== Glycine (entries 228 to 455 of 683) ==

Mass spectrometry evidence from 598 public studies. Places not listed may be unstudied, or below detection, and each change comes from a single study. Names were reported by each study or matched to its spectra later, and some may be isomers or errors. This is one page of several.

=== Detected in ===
• UOK262 cells (Homo sapiens); 1 study
• kidney perfusate (Homo sapiens); 1 study
• inferior temporal gyrus (Homo sapiens); 1 study
• ICC21 cells (Homo sapiens); 1 study
• prostate tumor xenograft (Homo sapiens with Mus musculus); 1 study
• tumor-associated myeloid cells (Homo sapiens); 1 study
• colorectal cancer cells (Homo sapiens); 1 study
• esophagus (Homo sapiens); 1 study
• rectal tumor (Homo sapiens); 1 study
• KURAMOCHI cells (Homo sapiens); 1 study
• xenograft tumor (Homo sapiens with Mus musculus); 1 study
• cortical organoids (Homo sapiens); 1 study
• primary tumor (Homo sapiens); 1 study
• metastatic tumor (Homo sapiens); 1 study
• tear fluid (Homo sapiens); 1 study
• glioblastoma cells (Homo sapiens); 1 study
• JHOC-5 cells (Homo sapiens); 1 study
• skin-derived cells (Homo sapiens); 1 study
• BT-474 cells (Homo sapiens); 1 study
• CAL-120 cells (Homo sapiens); 1 study
• HCC1806 cells (Homo sapiens); 1 study
• Hs 578T cells (Homo sapiens); 1 study
• SUM159PT cells (Homo sapiens); 1 study
• pulmonary artery smooth muscle cells (Homo sapiens); 1 study
• MDA-MB-453 cells (Homo sapiens); 1 study
• lymphoblastoid cells (Homo sapiens); 1 study
• iPSC-derived cardiomyocytes (Homo sapiens); 1 study
• lung tumor (Homo sapiens); 1 study
• T cells (Homo sapiens); 1 study
• MIA PaCa-2 cells (Homo sapiens); 1 study
• iPSC-derived microglia (Homo sapiens); 1 study
• red blood cells (Homo sapiens with Babesia divergens); 1 study
• MCF10A cells (Homo sapiens); 1 study
• natural killer cells (Homo sapiens); 1 study
• IMR-90 cells (Homo sapiens); 1 study
• clear cell renal cell carcinoma (Homo sapiens); 1 study
• kidney (Homo sapiens); 1 study
• right atrium (Homo sapiens); 1 study
• cerebral cortex (Homo sapiens); 1 study
• lymphoblastoid cell lines (Homo sapiens); 1 study
• neural progenitor cells (Homo sapiens); 1 study
• iPSC-derived neural progenitor cells (Homo sapiens); 1 study
• iPSC-derived forebrain neurons (Homo sapiens); 1 study
• iPSC-derived forebrain excitatory neurons (Homo sapiens); 1 study
• 143B cells (Homo sapiens); 1 study
• 143B cells (Homo sapiens with Saccharomyces cerevisiae); 1 study
• NALM-6 cells (Homo sapiens); 1 study
• REH cells (Homo sapiens); 1 study
• MDS-L cells (Homo sapiens); 1 study
• SEM cells from CNS (Homo sapiens); 1 study
• glioma stem cells (Homo sapiens); 1 study
• shoot (Hordeum vulgare); 1 study
• edible part (Lactuca sativa); 1 study
• seed (Lens culinaris); 1 study
• liver (Macaca fascicularis); 1 study
• hepatic portal vein serum (Macaca fascicularis); 1 study
• blood plasma (Macaca mulatta); 1 study
• fruit (Malus domestica); 1 study
• pupa (Megachile rotundata); 1 study
• brain (Mesocricetus auratus); 1 study
• juvenile (Metacarcinus magister); 1 study
• cultured cells (Microchloropsis gaditana); 1 study
• blood plasma (Mirounga angustirostris); 1 study
• cultured cells (Mortierella alpina); 1 study
• gut (Mus musculus); 1 study
• epididymal white adipose tissue (Mus musculus); 1 study
• bone marrow (Mus musculus); 1 study
• pre-B cells (Mus musculus); 1 study
• hindbrain (Mus musculus); 1 study
• YA95 lymphoma cells (Mus musculus); 1 study
• AGY571 cells (Mus musculus); 1 study
• feces (Mus musculus with Bacteroides acidifaciens); 1 study
• feces (Mus musculus with Clostridia); 1 study
• feces (Mus musculus with Escherichia coli); 1 study
• hypothalamus (Mus musculus); 1 study
• nucleus accumbens (Mus musculus); 1 study
• heart left ventricle (Mus musculus); 1 study
• cecal contents (Mus musculus with Clostridioides difficile); 1 study
• blood serum (Mus musculus with Pseudomonas aeruginosa); 1 study
• tumor interstitial fluid (Mus musculus); 1 study
• C2C12 myoblasts (Mus musculus); 1 study
• small intestine contents (Mus musculus); 1 study
• anterior cortex (Mus musculus); 1 study
• cecal contents (Mus musculus with Clostridium sporogenes); 1 study
• feces (Mus musculus with Clostridium sporogenes); 1 study
• soft tissue sarcoma (Mus musculus); 1 study
• intestinal organoids (Mus musculus); 1 study
• cecal contents (Mus musculus with Bacteroides thetaiotaomicron with Clostridium sporogenes with Escherichia coli); 1 study
• cecal contents (Mus musculus with Bacteroides thetaiotaomicron with Clostridium sporogenes with Escherichia coli with Clostridioides difficile); 1 study
• cecal contents (Mus musculus with Citrobacter portucalensis); 1 study
• feces (Mus musculus with Anaerostipes sp.); 1 study
• feces (Mus musculus with Citrobacter portucalensis); 1 study
• blood serum (Mus musculus with Anaerostipes sp.); 1 study
• blood serum (Mus musculus with Citrobacter portucalensis); 1 study
• urine (Mus musculus with Citrobacter portucalensis); 1 study
• blood plasma (Mus musculus with Plasmodium chabaudi); 1 study
• podocytes (Mus musculus); 1 study
• brown adipose tissue (Mus musculus); 1 study
• macrophages (Mus musculus); 1 study
• macrophages (Mus musculus with Homo sapiens); 1 study
• peritoneal macrophages (Mus musculus with Homo sapiens); 1 study
• stress erythroid progenitors (Mus musculus); 1 study
• duodenum (Mus musculus); 1 study
• skeletal muscle (tibialis anterior) (Mus musculus); 1 study
• skeletal muscle (upper arm) (Mus musculus); 1 study
• 4T1 cells (Mus musculus); 1 study
• cecum (Mus musculus with Escherichia coli); 1 study
• hematopoietic stem and progenitor cells (Mus musculus); 1 study
• tumor-infiltrating neutrophils (Mus musculus); 1 study
• cecum (Mus musculus with microbial community); 1 study
• intestinal epithelial cells (Mus musculus); 1 study
• Fh1fl/fl cells (Mus musculus); 1 study
• Fh1-/- cells (Mus musculus); 1 study
• kidney epithelial cells (Mus musculus); 1 study
• subcutaneous adipose tissue (Mus musculus); 1 study
• mesenchymal stem cells (Mus musculus); 1 study
• alveolar macrophages (Mus musculus); 1 study
• spleen B cells (Mus musculus); 1 study
• hypothalamus neurons (Mus musculus); 1 study
• lung airways (Mus musculus); 1 study
• tumor-associated myeloid cells (Mus musculus); 1 study
• blood CD8+ T cells (Mus musculus); 1 study
• spleen and lymph node CD8+ T cells (Mus musculus); 1 study
• eye organoids (Mus musculus); 1 study
• dorsal vagal complex (Mus musculus); 1 study
• choroid plexus (Mus musculus); 1 study
• dorsal root ganglion (Mus musculus); 1 study
• cultured kidney cells (Mus musculus); 1 study
• fetal brain (Mus musculus); 1 study
• fetal heart (Mus musculus); 1 study
• fetal liver (Mus musculus); 1 study
• placenta (Mus musculus); 1 study
• HY19636 cells (Mus musculus); 1 study
• MEL cells (Mus musculus); 1 study
• erythroid progenitor cells (Mus musculus); 1 study
• brainstem (Mus musculus); 1 study
• small intestine (Mus musculus); 1 study
• embryonic liver (Mus musculus); 1 study
• embryonic cerebrospinal fluid (Mus musculus); 1 study
• colon mucosa (Mus musculus); 1 study
• extraocular muscle (Mus musculus); 1 study
• proximal small intestine contents (Mus musculus); 1 study
• mid small intestine contents (Mus musculus); 1 study
• distal small intestine contents (Mus musculus); 1 study
• amygdala (Mus musculus); 1 study
• feces (Mus musculus with Limosilactobacillus reuteri); 1 study
• bronchoalveolar lavage fluid (Mus musculus); 1 study
• bone marrow-derived macrophages (Mus musculus with Escherichia coli); 1 study
• Pfa1 cells (Mus musculus); 1 study
• extensor digitorum longus muscle (Mus musculus); 1 study
• lung tumor-derived cell lines (Mus musculus); 1 study
• MPNST cell lines (Mus musculus); 1 study
• 3T3-L1 cells (Mus musculus); 1 study
• natural killer cells (Mus musculus); 1 study
• red blood cells (Mus musculus); 1 study
• astrocytes (Mus musculus); 1 study
• portal vein plasma (Mus musculus); 1 study
• small cell lung cancer cells (Mus musculus); 1 study
• T cells (Mus musculus); 1 study
• splenic Tfh cells (Mus musculus); 1 study
• edible part (Musa acuminata); 1 study
• cultured cells (Navicula pelliculosa); 1 study
• cultured cells (Navicula perminuta); 1 study
• leaf (Nicotiana tabacum); 1 study
• leaf (Nicotiana tabacum with Cucumber mosaic virus); 1 study
• cultured cells (Nitzschia lecointei); 1 study
• edible part (Ocimum basilicum); 1 study
• leaf (Ocimum basilicum); 1 study
• blood serum (Oncorhynchus mykiss); 1 study
• skeletal muscle (Oryctolagus cuniculus); 1 study
• leaf (Oryza sativa); 1 study
• caryopsis (Oryza sativa); 1 study
• grain (Oryza sativa); 1 study
• whole plant (Oryza sativa); 1 study
• rumen fluid (Ovis aries); 1 study
• leaf (Panicum maximum); 1 study
• edible part (Phaseolus vulgaris); 1 study
• fruit (Phoenix dactylifera); 1 study
• leaf (Populus tremula x Populus tremuloides); 1 study
• brain (Rattus norvegicus); 1 study
• duodenum (Rattus norvegicus); 1 study
• ileum (Rattus norvegicus); 1 study
• placenta (Rattus norvegicus); 1 study
• kidney cortex (Rattus norvegicus); 1 study
• kidney outer medulla (Rattus norvegicus); 1 study
• urine (Rattus norvegicus); 1 study
• cecum (Rattus norvegicus); 1 study
• H9c2 cells (Rattus norvegicus); 1 study
• esophageal epithelium (Rattus norvegicus); 1 study
• gastrocnemius muscle (Rattus norvegicus); 1 study
• kidney (Rattus norvegicus); 1 study
• lung (Rattus norvegicus); 1 study
• brown adipose tissue (Rattus norvegicus); 1 study
• white adipose tissue (Rattus norvegicus); 1 study
• cortex (Rattus norvegicus); 1 study
• hypothalamus (Rattus norvegicus); 1 study
• skeletal muscle (vastus lateralis) (Rattus norvegicus); 1 study
• adrenal gland (Rattus norvegicus); 1 study
• colon (Rattus norvegicus); 1 study
• spleen (Rattus norvegicus); 1 study
• ovary (Rattus norvegicus); 1 study
• small intestine (Rattus norvegicus); 1 study
• vena cava (Rattus norvegicus); 1 study
• cerebrospinal fluid (Rattus norvegicus); 1 study
• cerebral cortex (Rattus norvegicus); 1 study
• mesenchymal stem cells (Rattus norvegicus); 1 study
• cultured cells (Salmonella enterica subsp. enterica serovar Typhimurium); 1 study
• leaf (Sisymbrium officinale); 1 study
• ovary (Solanum lycopersicum); 1 study
• seed (Solanum lycopersicum with Solanum pimpinellifolium); 1 study
• edible part (Solanum lycopersicum); 1 study
• fruit (Solanum lycopersicum); 1 study
• edible part (Solanum tuberosum); 1 study
• blood plasma (Sorex araneus); 1 study
• cultured cells (Streptococcus gordonii); 1 study
• cultured cells (Streptococcus oralis); 1 study
• feces (Sus scrofa); 1 study
• feces (Sus scrofa with Escherichia coli); 1 study
• jejunum (Sus scrofa); 1 study
• kidney perfusate (Sus scrofa); 1 study
• urine (Sus scrofa); 1 study
• cultured cells (Symbiodinium microadriaticum); 1 study
• cultured cells (Synechococcus elongatus); 1 study
• cultured cells (Synechocystis sp. PCC 6803); 1 study
• root (Thesium chinense); 1 study
• haustorium (Thesium chinense); 1 study
• cultured cells (Toxoplasma gondii); 1 study
• tachyzoites (Toxoplasma gondii); 1 study